Glycine max AIR12 AIR12

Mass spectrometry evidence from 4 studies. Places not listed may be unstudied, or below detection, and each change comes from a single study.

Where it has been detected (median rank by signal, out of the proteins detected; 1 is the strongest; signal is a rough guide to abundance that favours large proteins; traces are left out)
• leaf [no. 470 of 4500 (2 studies, 130 to 810)]
• alternative protein food [no. 560 of 4300 (1 study)]
• root [no. 1200 of 5500 (1 study)]

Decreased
• roots including hypocotyl of 4-day-old soybean seedlings, cultivar Enrei | flooding (2 days) vs non-flooded, in wild type | 1.8-fold (n=3)